Rattus norvegicus Gcn1 – Stalled ribosome sensor GCN1

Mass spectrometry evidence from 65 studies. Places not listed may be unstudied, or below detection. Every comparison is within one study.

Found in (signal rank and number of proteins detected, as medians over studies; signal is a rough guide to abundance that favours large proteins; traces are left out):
neurointermediate lobe of pituitary	no. 87 of 7000 (1 study)
INS-1E cells	no. 100 of 6300 (2 studies, 62 to 150)
cardiomyocyte-neuron co-culture	no. 92 of 2500 (1 study)
RCS cells	no. 130 of 3400 (1 study)
heart primordium	no. 230 of 7200 (1 study)
INS-1 cells	no. 200 of 5000 (1 study)
primitive heart tube	no. 240 of 7100 (1 study)
cardiac fibroblasts	no. 220 of 2800 (1 study)
prostate	no. 380 of 3900 (1 study)
cortical neurons	no. 450 of 4700 (1 study)
astrocytes	no. 360 of 2200 (2 studies, 200 to 520)
ovary	no. 580 of 2400 (1 study)
submandibular gland	no. 810 of 4700 (1 study)
thymus	no. 840 of 3800 (1 study)
liver	no. 840 of 3600 (8 studies, middle half 460 to 1000)
medial prefrontal cortex	no. 1000 of 4500 (1 study)
testis	no. 1100 of 4400 (2 studies, 960 to 1300)
skin	no. 500 of 780 (1 study)
NR8383 cells	no. 1400 of 6000 (1 study)
nucleus accumbens	no. 1400 of 5900 (2 studies, 1300 to 1600)
heart left ventricle	no. 1200 of 3300 (4 studies, 700 to 2000)
PC12 cells	no. 1200 of 3700 (2 studies, 1000 to 1400)
biotube graft	no. 830 of 1600 (1 study)
bone marrow mesenchymal stromal cells	no. 1800 of 7300 (1 study)
kidney	no. 1800 of 7300 (3 studies, 1400 to 2700)
frontal cortex	no. 1600 of 5800 (2 studies, 450 to 2800)
hippocampus	no. 1600 of 5000 (6 studies, 620 to 2800)
lung	no. 1900 of 7600 (2 studies, 1900 to 2000)
medial amygdala	no. 1600 of 4500 (1 study)
heart	no. 1600 of 4400 (4 studies, 1200 to 2300)
cultured neuronal cells	no. 2100 of 6300 (1 study)
spinal cord	no. 2200 of 6700 (2 studies, 1900 to 2400)
primary hepatocytes	no. 1300 of 2200 (1 study)
kidney tubules	no. 2300 of 5900 (1 study)
glomerulus	no. 2400 of 6200 (1 study)
cerebellum molecular layer	no. 2400 of 5100 (1 study)
trigeminal ganglion	no. 2300 of 4800 (1 study)
atrial cardiomyocytes	no. 2200 of 4400 (1 study)
cerebellar white matter	no. 2500 of 4900 (1 study)
brain	no. 3000 of 6100 (2 studies, 2600 to 3400)
cerebral cortex	no. 2400 of 3900 (1 study)

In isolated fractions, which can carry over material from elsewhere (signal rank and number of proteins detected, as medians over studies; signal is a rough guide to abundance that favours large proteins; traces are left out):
INS-1E cells, membranes	no. 69 of 9300 (1 study)
cultured neuronal cells, culture medium	no. 83 of 2900 (1 study)
INS-1E cells, cytoplasm	no. 230 of 6800 (1 study)
hippocampus, synaptosomes	no. 340 of 2100 (1 study)
frontal cortex, synaptosomes	no. 610 of 6700 (1 study)
right ventricle, mitochondria	no. 450 of 2500 (1 study)
INS-1E cells, nucleus	no. 880 of 9300 (1 study)

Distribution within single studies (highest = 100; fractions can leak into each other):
testis 100, kidney 48, lung 41, skeletal muscle 23
fractions of INS-1E cells: membranes 100, whole 56, cytoplasm 48, nucleus 15

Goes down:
angiotumoroid (tumor cells plus microvascular fragments) vs microvascular fragment spheroid — angiotumoroids of primary rat breast tumor cells co-cultured with adipose-derived microvascular fragments in low-attachment culture vs spheroids of rat adipose-derived microvascular fragments grown in low-attachment culture — 1.5-fold (n=4)

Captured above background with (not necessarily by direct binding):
PDE2A2-mCherry pull-down vs mCherry alone — RFP-Trap pull-downs from neonatal rat ventricular myocytes — 2-fold (n=3)

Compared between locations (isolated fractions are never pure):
defect callus with scaffold vs contralateral bone, diabetic rats, 21 days — femoral bone tissue of rats — 1.4-fold lower (n=4)
nucleus vs total lysate — Rattus norvegicus INS-1E cells — 3.9-fold lower (n=3)
leg muscle vs kidney — Rattus norvegicus — 1.9-fold lower (n=4)
testis vs kidney — Rattus norvegicus — 2.1-fold higher (n=4)
testis vs liver — Rattus norvegicus — 1.9-fold higher (n=3)